== Arabidopsis thaliana LPP3 (Putative lipid phosphate phosphatase 3, chloroplastic) ==

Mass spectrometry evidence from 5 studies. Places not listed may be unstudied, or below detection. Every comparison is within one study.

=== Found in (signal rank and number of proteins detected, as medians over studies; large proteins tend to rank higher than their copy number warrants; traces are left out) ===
- seed [rank 2300 of 7800 (1 study)]
- whole plant [rank 3600 of 7500 (2 studies, 2900 to 4200)]

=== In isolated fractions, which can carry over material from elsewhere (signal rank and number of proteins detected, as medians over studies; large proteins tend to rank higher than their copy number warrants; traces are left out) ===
- seed, monosomes [rank 1400 of 6300 (1 study)]
- seed, polysomes [rank 1400 of 5300 (1 study)]
- root, plasma membrane [rank 1400 of 4800 (1 study)]

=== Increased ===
- Cvi-0 vs Col-0, imbibed seeds, monosomal fraction — seeds of Arabidopsis thaliana accession Cvi-0 vs seeds of Arabidopsis thaliana accession Col-0 — 1.9-fold (n=3)

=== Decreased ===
- imbibed (48 h) vs after-ripened seeds, monosomal fraction — seeds of Arabidopsis thaliana accession Col-0 — 3.4-fold (n=3)